TIMM50 (Mitochondrial import inner membrane translocase subunit TIM50), Canis lupus [E2RC78]

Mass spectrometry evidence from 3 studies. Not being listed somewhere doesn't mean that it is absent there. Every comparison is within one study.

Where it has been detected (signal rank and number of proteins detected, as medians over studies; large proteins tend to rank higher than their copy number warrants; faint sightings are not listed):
endothelial colony-forming cells — no. 2400 of 7200 (1 study)

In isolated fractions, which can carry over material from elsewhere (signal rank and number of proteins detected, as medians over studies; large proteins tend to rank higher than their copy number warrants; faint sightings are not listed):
jejunum, mucus — no. 1000 of 3500 (1 study)

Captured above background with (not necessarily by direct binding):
claudin 10b pull-down vs GFP alone, in anti-GFP pull-downs from MDCK-C7 cells expressing tagged human claudins or GFP: 5.7x (n=4)
claudin 12 pull-down vs GFP alone, in anti-GFP pull-downs from MDCK-C7 cells expressing tagged human claudins or GFP: 3.8x (n=4)